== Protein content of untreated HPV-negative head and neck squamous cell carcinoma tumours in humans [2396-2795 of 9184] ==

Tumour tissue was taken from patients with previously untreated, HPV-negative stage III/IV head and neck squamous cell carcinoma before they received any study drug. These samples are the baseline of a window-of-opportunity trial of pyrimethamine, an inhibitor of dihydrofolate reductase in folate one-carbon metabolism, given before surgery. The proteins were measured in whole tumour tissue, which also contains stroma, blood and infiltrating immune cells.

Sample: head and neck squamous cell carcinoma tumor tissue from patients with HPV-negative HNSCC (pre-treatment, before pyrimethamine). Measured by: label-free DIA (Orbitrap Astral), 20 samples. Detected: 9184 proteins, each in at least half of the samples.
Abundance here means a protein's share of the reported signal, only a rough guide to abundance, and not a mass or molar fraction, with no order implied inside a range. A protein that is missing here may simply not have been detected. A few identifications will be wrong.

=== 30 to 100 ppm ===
- ABI1
- AKAP1
- ANKRD22
- AP1M1
- ATG101
- AVL9
- CBL
- CDIPT
- CEACAM5
- CRKL
- DDX18
- DIAPH1
- FN3KRP
- GLG1
- GPATCH4
- LDLR
- MPHOSPH8
- MRPS11
- MYO5A
- NAPRT
- NDUFA6
- NOP2
- NUP62
- OSGEP
- PADI4
- POLR1C
- PRKRA
- PYM1
- RAB3B
- SNX5
- SP140L
- STEAP3
- TBC1D13
- TSFM
- TXNRD1
- YLPM1

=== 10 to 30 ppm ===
- ABCD3
- ACE
- ACP2
- ACSL3
- ACTR10
- ADSL
- ADSS2
- AFG2A
- AGRN
- AK4
- AKR1C3
- ALDH1A1
- ALDH1L2
- ALDH6A1
- AP3S1
- ARGLU1
- ARHGEF12
- ARHGEF2
- ASAH1
- ASPRV1
- ATL2
- ATP6V0D1
- ATP6V1F
- AVEN
- BAK1
- BAX
- BCAP29
- BICD2
- BIRC6
- BLOC1S4
- BRK1
- BZW2
- C2
- C4BPB
- CAD
- CARM1
- CASP2
- CASP4
- CAV2
- CBX5
- CCZ1B/CCZ1
- CD163
- CD247
- CD276
- CDA
- CDC42BPB
- CDC73
- CDK13
- CDK5RAP3
- CDS2
- CEACAM8
- CELF1
- CHD5
- CLASP1
- CLEC3B
- CLIP2
- CMA1
- CNN1
- COA3
- COG1
- COL5A1
- CPB2
- CPPED1
- CPSF7
- CPT2
- CRK
- CTSS
- CYRIA
- DAP3
- DBN1
- DCTN3
- DDRGK1
- DDX27
- DENR
- DGAT1
- DHRS9
- DNM1L
- DNMT1
- DNPH1
- DOK2
- DPP9
- DPYD
- DR1
- DUOX1
- DUSP3
- DYNC1LI1
- DYSF
- EIF2B3
- ELMO1
- ENDOD1
- ENPEP
- EPB41L3
- EPS15L1
- EPS8L2
- ERGIC1
- ERGIC2
- ETFDH
- EXOC2
- F9
- FAF2
- FAM3C
- FAM83C
- FAM98A
- FBLIM1
- FBP1
- FERMT1
- FLOT1
- FMNL1
- FNTB
- FUNDC2
- GBE1
- GCC2
- GCLC
- GGT5
- GIGYF2
- GIMAP4
- GMPR
- GNPDA1
- GNS
- GOSR2
- GPATCH1
- GPC1
- GPHN
- GPX4
- GPX7
- GRPEL1
- GTF2B
- GTPBP4
- HCK
- HELZ2
- HEPHL1
- HINT2
- HLA-F
- HLA-H
- HMCN1
- HMGCS1
- HSPA14
- HTATIP2
- HYPK
- IDI1
- IFI35
- IGHV2-70D
- IGHV3-64D
- IGHV4-34
- IGHV6-1
- IGKV2D-24
- IGLV8-61
- INPP5B
- IRF6
- ITGA1
- ITGA5
- ITGAX
- ITM2B
- ITPKB
- KLC1
- KLK7
- KMT2A
- KPNA4
- KPNA6
- KRT78
- LAMA5
- LAMP2
- LAMTOR1
- LANCL1
- LARS1
- LBR
- LCLAT1
- LEMD2
- LETM1
- LGALS9
- LIG3
- LIMS1
- LMO7
- LSG1
- LSM3
- LUC7L3
- LUZP1
- LYN
- M6PR
- MACROH2A2
- MANBA
- MAP1S
- MAP2K3
- MAP7D1
- MBP
- MCM7
- MED1
- MFN1
- MFSD10
- MGST3
- MID1
- MOB2
- MRPS5
- MSRA
- MTMR1
- NAGLU
- NBEAL2
- NBN
- NCEH1
- NCF1
- NCKAP1L
- NCKAP5L
- NCOA2
- NDUFAF2
- NDUFB5
- NHP2
- NIPSNAP1
- NKRF
- NSDHL
- NT5C2
- NT5E
- NTPCR
- NUDT16
- NUDT3
- NUP160
- NUP35
- NXN
- OAS1
- OSBP
- OSBPL9
- OXA1L
- PACSIN2
- PAPSS1
- PARVB
- PCK2
- PCYT2
- PDCL3
- PDLIM3
- PEF1
- PHF5A
- PHKG2
- PHPT1
- PLD3
- PLEKHO2
- PLRG1
- PLS1
- POLR2D
- POP1
- PPIC
- PPIH
- PPP1CC
- PPP1R13L
- PQBP1
- PRKCA
- PRP4K
- PRPF4
- PRPF6
- PTBP2
- PTRHD1
- QRSL1
- RAB11FIP1
- RAB11FIP5
- RAB25
- RAB5A
- RABGGTA
- RAI14
- RALA
- RBM4B
- RBX1
- RDH11
- REXO2
- RFC2
- RGPD8
- RNASE2
- RNPS1
- RPA2
- RPRD1B
- RRAS2
- RRM2
- RUFY1
- SAFB
- SBF1
- SCAMP3
- SDF2L1
- SEL1L
- SELENBP1
- SEPTIN5
- SEPTIN6
- SERPINA5
- SERPINB10
- SERPINB2
- SH3GLB1
- SH3PXD2B
- SHTN1
- SKIC8
- SLC12A4
- SLC12A6
- SLC17A5
- SLC1A5
- SLFN5
- SMARCA2
- SMARCA5
- SMARCC1
- SMCHD1
- SMU1
- SMYD1
- SNCG
- SNW1
- SNX4
- SON
- SP110
- SPCS1
- SPTBN2
- SPTLC1
- SRGAP2
- SRRM1
- STAM2
- STARD10
- STAU1
- STING1
- STK24
- STT3B
- STX4
- SULT2B1
- SUPT6H
- TBL2
- TCOF1
- TIA1
- TIAL1
- TLK2
- TMED3
- TMED4
- TMEM123
- TMEM205
- TMT1A
- TNNI1
- TNS1
- TRAPPC9
- TRIM22
- TRIOBP
- TRIP11
- TRIR
- TRMT112
- TRMT2A
- TSC2
- TSG101
- TTN
- TXN2
- UBA3
- UBAC1
- UBAP2L
- UBL5
- UMPS
- USP40
- UTP14A
- UTP18
- VPS16
- VPS53
- VSIR
- WAS
- WASH3P
- WDR12
- WDR44
- WDR77
- XPOT
- YAP1
- YTHDC2
- YTHDF1
- YTHDF3
- ZFYVE16
- ZG16B
- ZNF622
- ZNF706
- ZNHIT6